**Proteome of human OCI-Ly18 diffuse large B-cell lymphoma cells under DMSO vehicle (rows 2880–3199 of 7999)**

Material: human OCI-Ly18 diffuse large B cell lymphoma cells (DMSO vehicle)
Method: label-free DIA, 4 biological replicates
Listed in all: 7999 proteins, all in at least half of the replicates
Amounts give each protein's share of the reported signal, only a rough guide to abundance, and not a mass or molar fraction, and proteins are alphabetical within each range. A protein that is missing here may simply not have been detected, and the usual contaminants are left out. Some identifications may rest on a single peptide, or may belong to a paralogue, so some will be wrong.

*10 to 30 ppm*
AASS – Alpha-aminoadipic semialdehyde synthase, mitochondrial
ABCB10/ABCB8/TAP2 – ATP-binding cassette sub-family B member 10, mitochondrial
ABL1 – Tyrosine-protein kinase ABL1
AFTPH – Aftiphilin
AGFG1 – Arf-GAP domain and FG repeat-containing protein 1
AGPAT5 – 1-acyl-sn-glycerol-3-phosphate acyltransferase epsilon
ALDH3A2 – Aldehyde dehydrogenase family 3 member A2
ALG5 – Dolichyl-phosphate beta-glucosyltransferase
AMPD2 – AMP deaminase 2
ANAPC2 – Anaphase-promoting complex subunit 2
ANAPC5 – Anaphase-promoting complex subunit 5
ANKFY1 – Rabankyrin-5
ANKZF1 – tRNA endonuclease ANKZF1
APIP – Methylthioribulose-1-phosphate dehydratase
APOL2 – Apolipoprotein L2
APOL3 – Apolipoprotein L3
APOOL – MICOS complex subunit MIC27
ARHGEF6 – Rho guanine nucleotide exchange factor 6
ARID2 – AT-rich interactive domain-containing protein 2
ARIH1 – E3 ubiquitin-protein ligase ARIH1
ARMC6 – Armadillo repeat-containing protein 6
ARRB2 – Beta-arrestin-2
ATAD3B – ATPase family AAA domain-containing protein 3B
AURKA – Aurora kinase A
BAG5 – BAG family molecular chaperone regulator 5
BAZ1A – Bromodomain adjacent to zinc finger domain protein 1A
BCL2L13 – Bcl-2-like protein 13
BDH1 – D-beta-hydroxybutyrate dehydrogenase, mitochondrial
BET1 – BET1 homolog
BIN1 – Myc box-dependent-interacting protein 1
BIRC6 – Dual E2 ubiquitin-conjugating enzyme/E3 ubiquitin-protein ligase BIRC6
BLNK – B-cell linker protein
BTF3L4 – Transcription factor BTF3 homolog 4
C11orf54 – Ester hydrolase C11orf54
C2CD5 – C2 domain-containing protein 5
CAMSAP1 – Calmodulin-regulated spectrin-associated protein 1
CASP9 – Caspase-9
CCDC137 – Coiled-coil domain-containing protein 137
CDK12 – Cyclin-dependent kinase 12
CDK5RAP3 – CDK5 regulatory subunit-associated protein 3
CHD1/CHD2 – Chromodomain-helicase-DNA-binding protein 1
CHEK1 – Serine/threonine-protein kinase Chk1
CHLSN – Protein cholesin
CIAO2A – Cytosolic iron-sulfur assembly component 2A
CLASP1/CLASP2 – CLIP-associating protein 1
CLN6 – Ceroid-lipofuscinosis neuronal protein 6
CLPB – Mitochondrial disaggregase
CLPTM1 – Putative lipid scramblase CLPTM1
CLTB – Clathrin light chain B
CMTR1 – Cap-specific mRNA (nucleoside-2'-O-)-methyltransferase 1
CNOT11 – CCR4-NOT transcription complex subunit 11
COQ5 – 2-methoxy-6-polyprenyl-1,4-benzoquinol methylase, mitochondrial
COX20 – Cytochrome c oxidase assembly protein COX20, mitochondrial
COX6B1 – Cytochrome c oxidase subunit 6B1
CRNKL1 – Crooked neck-like protein 1
CTSA – Lysosomal protective protein
CTSC – Dipeptidyl peptidase 1
CTSS – Cathepsin S
CUTC – Copper homeostasis protein cutC homolog
CXXC1 – CXXC-type zinc finger protein 1
DAD1 – Dolichyl-diphosphooligosaccharide--protein glycosyltransferase subunit DAD1
DBR1 – Lariat debranching enzyme
DCUN1D5 – DCN1-like protein 5
DDX28 – Probable ATP-dependent RNA helicase DDX28
DDX41 – Probable ATP-dependent RNA helicase DDX41
DDX49 – Probable ATP-dependent RNA helicase DDX49
DERL1 – Derlin-1
DGUOK – Deoxyguanosine kinase, mitochondrial
DHX33 – ATP-dependent RNA helicase DHX33
DNAJC5 – DnaJ homolog subfamily C member 5
DRAP1 – Dr1-associated corepressor
DYNLL2 – Dynein light chain 2, cytoplasmic
EEF2K – Eukaryotic elongation factor 2 kinase
EIF4E2 – Eukaryotic translation initiation factor 4E type 2
ELL – RNA polymerase II elongation factor ELL
ELMO2 – Engulfment and cell motility protein 2
ELOA – Elongin-A
ELOVL1 – Very long chain fatty acid elongase 1
EMC1 – ER membrane protein complex subunit 1
ENDOD1 – Endonuclease domain-containing 1 protein
EPS15L1 – Epidermal growth factor receptor substrate 15-like 1
ERG28 – Ergosterol biosynthetic protein 28 homolog
ERGIC3 – Endoplasmic reticulum-Golgi intermediate compartment protein 3
ETS1 – Protein C-ets-1
EXOC1 – Exocyst complex component 1
EXOSC2 – Exosome complex component RRP4
EXOSC3 – Exosome complex component RRP40
FADD – FAS-associated death domain protein
FAHD2A/FAHD2B – Oxaloacetate tautomerase FAHD2A, mitochondrial
FDX1 – Adrenodoxin, mitochondrial
FGD3 – FYVE, RhoGEF and PH domain-containing protein 3
FGD4/FGD1 – FYVE, RhoGEF and PH domain-containing protein 4
FIBP – Acidic fibroblast growth factor intracellular-binding protein
FLII – Protein flightless-1 homolog
FOXK2 – Forkhead box protein K2
FOXP1 – Forkhead box protein P1
FXR2 – RNA-binding protein FXR2
GABPB1 – GA-binding protein subunit beta-1
GALNT1 – Polypeptide N-acetylgalactosaminyltransferase 1
GBA1 – Lysosomal acid glucosylceramidase
GCSH – Glycine cleavage system H protein, mitochondrial
GINS2 – DNA replication complex GINS protein PSF2
GLMN – Glomulin
GPATCH4 – G patch domain-containing protein 4
GPD1L – Glycerol-3-phosphate dehydrogenase 1-like protein
GPN1 – GPN-loop GTPase 1
GPR183 – G-protein coupled receptor 183
GPT2 – Alanine aminotransferase 2
GSK3A – Glycogen synthase kinase-3 alpha
GTF3C2 – General transcription factor 3C polypeptide 2
GTF3C5 – General transcription factor 3C polypeptide 5
GUK1 – Guanylate kinase
HAUS1 – HAUS augmin-like complex subunit 1
HAUS6 – HAUS augmin-like complex subunit 6
HERC2 – E3 ubiquitin-protein ligase HERC2
HERC4 – Probable E3 ubiquitin-protein ligase HERC4
HGFAC – Hepatocyte growth factor activator serine protease
HLA-DMB – HLA class II histocompatibility antigen, DM beta chain
HS1BP3 – HCLS1-binding protein 3
HSD17B7 – 3-keto-steroid reductase/17-beta-hydroxysteroid dehydrogenase 7
HSDL1 – Inactive hydroxysteroid dehydrogenase-like protein 1
HTT – Huntingtin
IFT27 – Intraflagellar transport protein 27 homolog
IKBKB – Inhibitor of nuclear factor kappa-B kinase subunit beta
IL16 – Pro-interleukin-16
IMP3 – U3 small nucleolar ribonucleoprotein protein IMP3
IMPDH1 – Inosine-5'-monophosphate dehydrogenase 1
INCENP – Inner centromere protein
INTS11 – Integrator complex subunit 11
INTS7 – Integrator complex subunit 7
JAK1 – Tyrosine-protein kinase JAK1
JMY – Junction-mediating and -regulatory protein
KAT7 – Histone acetyltransferase KAT7
KHDC4 – KH homology domain-containing protein 4
KIF22 – Kinesin-like protein KIF22
KIF23 – Kinesin-like protein KIF23
KLHDC4 – Kelch domain-containing protein 4
KLHL14 – Kelch-like protein 14
KPNA6/KPNA1/KPNA5 – Importin subunit alpha-7
LAMTOR3 – Ragulator complex protein LAMTOR3
LIG3 – DNA ligase 3
LRRC57 – Leucine-rich repeat-containing protein 57
MAGED1 – Melanoma-associated antigen D1
MAGED2 – Melanoma-associated antigen D2
MAP3K2 – Mitogen-activated protein kinase kinase kinase 2
MBD2 – Methyl-CpG-binding domain protein 2
MCU – Calcium uniporter protein, mitochondrial
MDC1 – Mediator of DNA damage checkpoint protein 1
METTL1 – tRNA (guanine-N(7)-)-methyltransferase
MEX3C – RNA-binding E3 ubiquitin-protein ligase MEX3C
MFN2 – Mitofusin-2
MGME1 – Mitochondrial genome maintenance exonuclease 1
MIEN1 – Migration and invasion enhancer 1
MON1B – Vacuolar fusion protein MON1 homolog B
MORF4L2 – Mortality factor 4-like protein 2
MPC2 – Mitochondrial pyruvate carrier 2
MPI – Mannose-6-phosphate isomerase
MRI1 – Methylthioribose-1-phosphate isomerase
MRPL41 – Large ribosomal subunit protein mL41
MRPL49 – Large ribosomal subunit protein mL49
MRPL53 – Large ribosomal subunit protein mL53
MRPL57 – Large ribosomal subunit protein mL63
MRPS24 – Small ribosomal subunit protein uS3m
MSL2 – E3 ubiquitin-protein ligase MSL2
MTERF3 – Transcription termination factor 3, mitochondrial
MTF2 – Metal-response element-binding transcription factor 2
MTMR1 – Phosphatidylinositol-3-phosphate phosphatase MTMR1
MTRR – Methionine synthase reductase
MYD88 – Myeloid differentiation primary response protein MyD88
MYO9B – Unconventional myosin-IXb
NADK – NAD kinase
NADK2 – NAD kinase 2, mitochondrial
NADSYN1 – Glutamine-dependent NAD(+) synthetase
NDC1 – Nucleoporin NDC1
NDUFA5 – NADH dehydrogenase [ubiquinone] 1 alpha subcomplex subunit 5
NDUFAF4 – NADH dehydrogenase [ubiquinone] 1 alpha subcomplex assembly factor 4
NDUFB9 – NADH dehydrogenase [ubiquinone] 1 beta subcomplex subunit 9
NPC1 – NPC intracellular cholesterol transporter 1
NRBP1 – Nuclear receptor-binding protein
NRF1 – Nuclear respiratory factor 1
NSUN5 – 28S rRNA (cytosine-C(5))-methyltransferase
NUDT11/NUDT4/NUDT10/… – Diphosphoinositol polyphosphate phosphohydrolase 3-beta
NUDT16L1 – Tudor-interacting repair regulator protein
NUDT2 – Bis(5'-nucleosyl)-tetraphosphatase [asymmetrical]
NUDT9 – ADP-ribose pyrophosphatase, mitochondrial
OGFR – Opioid growth factor receptor
ORC5 – Origin recognition complex subunit 5
PAPOLA – Poly(A) polymerase alpha
PAPOLG – Poly(A) polymerase gamma
PATZ1/VEZF1/MAZ – POZ-, AT hook-, and zinc finger-containing protein 1
PAWR – PRKC apoptosis WT1 regulator protein
PAX5 – Paired box protein Pax-5
PDIA5 – Protein disulfide-isomerase A5
PGLS – 6-phosphogluconolactonase
PGRMC2 – Membrane-associated progesterone receptor component 2
PHAX – Phosphorylated adapter RNA export protein
PHF3 – PHD finger protein 3
PHPT1 – 14 kDa phosphohistidine phosphatase
PI4KA – Phosphatidylinositol 4-kinase alpha
PIH1D1 – PIH1 domain-containing protein 1
PIK3R1 – Phosphatidylinositol 3-kinase regulatory subunit alpha
PKN1 – Serine/threonine-protein kinase N1
POLR2I – DNA-directed RNA polymerase II subunit RPB9
POLR3A – DNA-directed RNA polymerase III subunit RPC1
POP4 – Ribonuclease P protein subunit p29
PPP1R21 – Protein phosphatase 1 regulatory subunit 21
PPP1R9B – Neurabin-2
PPWD1 – Peptidylprolyl isomerase domain and WD repeat-containing protein 1
PRCC – Proline-rich protein PRCC
PRDM15 – PR domain zinc finger protein 15
PRELID3B – PRELI domain containing protein 3B
PRIM1 – DNA primase small subunit
PRKAA1/PRKAA2 – 5'-AMP-activated protein kinase catalytic subunit alpha-1
PRKAG1 – 5'-AMP-activated protein kinase subunit gamma-1
PRMT3 – Protein arginine N-methyltransferase 3
PSME4 – Proteasome activator complex subunit 4
PTGR1 – Prostaglandin reductase 1
PTPRA/PTPRE – Receptor-type tyrosine-protein phosphatase alpha
PUM2 – Pumilio homolog 2
PURA – Transcriptional activator protein Pur-alpha
PYGB/PYGL/PYGM – Glycogen phosphorylase, brain form
RAB22A – Ras-related protein Rab-22A
RABGGTB – Geranylgeranyl transferase type-2 subunit beta
RAPGEF1 – Rap guanine nucleotide exchange factor 1
RASA3/RASA2 – Ras GTPase-activating protein 3
RBIS – Ribosomal biogenesis factor
RBM33 – RNA-binding protein 33
RBM34 – RNA-binding protein 34
RBM41 – RNA-binding protein 41
RBM5 – RNA-binding protein 5
RBM7 – RNA-binding protein 7
RCN1 – Reticulocalbin-1
RETREG3 – Reticulophagy regulator 3
RHOT1 – Mitochondrial Rho GTPase 1
RIOX1 – Ribosomal oxygenase 1
RMDN1 – Regulator of microtubule dynamics protein 1
RNF144B – E3 ubiquitin-protein ligase RNF144B
RNF149 – E3 ubiquitin-protein ligase RNF149
RP2 – Protein XRP2
RPUSD2 – Pseudouridylate synthase RPUSD2
RRP7A – Ribosomal RNA-processing protein 7 homolog A
RSF1 – Remodeling and spacing factor 1
RTF2 – Replication termination factor 2
S100A11 – Protein S100-A11
SAMHD1 – Deoxynucleoside triphosphate triphosphohydrolase SAMHD1
SAP30 – Histone deacetylase complex subunit SAP30
SARS2 – Serine--tRNA ligase, mitochondrial
SCARB2 – Lysosome membrane protein 2
SCML2 – Sex comb on midleg-like protein 2
SDF2L1 – Stromal cell-derived factor 2-like protein 1
SEC11A/SEC11B – Signal peptidase complex catalytic subunit SEC11A
SEC24D – Protein transport protein Sec24D
SEM1 – 26S proteasome complex subunit SEM1
SEPSECS – O-phosphoseryl-tRNA(Sec) selenium transferase
SETD2 – Histone-lysine N-methyltransferase SETD2
SETX – Probable helicase senataxin
SFT2D2 – Vesicle transport protein SFT2B
SKA1 – SKA complex subunit 1
SLAIN2 – SLAIN motif-containing protein 2
SLC25A24 – Mitochondrial adenyl nucleotide antiporter SLC25A24
SLC30A7 – Zinc transporter 7
SLC35F6 – Solute carrier family 35 member F6
SMAP2 – Stromal membrane-associated protein 2
SMARCAD1 – SWI/SNF-related matrix-associated actin-dependent regulator of chromatin subfamily A containing DEAD/H box 1
SMC5 – Structural maintenance of chromosomes protein 5
SMC6 – Structural maintenance of chromosomes protein 6
SNUPN – Snurportin-1
SNX4 – Sorting nexin-4
SPC25 – Kinetochore protein Spc25
SPR – Sepiapterin reductase
SRGAP2 – SLIT-ROBO Rho GTPase-activating protein 2
STAM/STAM2 – Signal transducing adapter molecule 1
STAT2 – Signal transducer and activator of transcription 2
STAT3 – Signal transducer and activator of transcription 3
STRN – Striatin
SUDS3 – Sin3 histone deacetylase corepressor complex component SDS3
TAP1 – Antigen peptide transporter 1
TAX1BP1 – Tax1-binding protein 1
TDP1 – Tyrosyl-DNA phosphodiesterase 1
TGFBR2 – TGF-beta receptor type-2
TGFBRAP1 – Transforming growth factor-beta receptor-associated protein 1
TIA1 – Cytotoxic granule associated RNA binding protein TIA1
TIMELESS – Protein timeless homolog
TMEM106B – Transmembrane protein 106B
TMEM192 – Transmembrane protein 192
TMEM230 – Transmembrane protein 230
TMEM268 – Transmembrane protein 268
TMEM41A – Transmembrane protein 41A
TMEM59 – Transmembrane protein 59
TOP3A – DNA topoisomerase 3-alpha
TOR1A – Torsin-1A
TOR1AIP1 – Torsin-1A-interacting protein 1
TRAPPC12 – Trafficking protein particle complex subunit 12
TRAPPC4 – Trafficking protein particle complex subunit 4
TRAPPC5 – Trafficking protein particle complex subunit 5
TSC1 – Hamartin
UNG – Uracil-DNA glycosylase
UPF2 – Regulator of nonsense transcripts 2
UROD – Uroporphyrinogen decarboxylase
USP47 – Ubiquitin carboxyl-terminal hydrolase 47
UTP11 – Probable U3 small nucleolar RNA-associated protein 11
VAMP7 – Vesicle-associated membrane protein 7
VPS13C – Intermembrane lipid transfer protein VPS13C
VPS26A – Vacuolar protein sorting-associated protein 26A
VRK3 – Serine/threonine-protein kinase VRK3
VTI1A – Vesicle transport through interaction with t-SNAREs homolog 1A
WDR11 – WD repeat-containing protein 11
WDR26 – WD repeat-containing protein 26
WDR75 – WD repeat-containing protein 75
WDR76 – WD repeat-containing protein 76
XPR1 – Solute carrier family 53 member 1
XRCC4 – DNA repair protein XRCC4
XXYLT1 – Xyloside xylosyltransferase 1
ZCCHC8 – Zinc finger CCHC domain-containing protein 8
ZMYM2 – Zinc finger MYM-type protein 2
ZMYM4 – Zinc finger MYM-type protein 4
ZMYND8 – MYND-type zinc finger-containing chromatin reader ZMYND8
ZNF800 – Zinc finger protein 800
ZNRF2 – E3 ubiquitin-protein ligase ZNRF2
ZW10 – Centromere/kinetochore protein zw10 homolog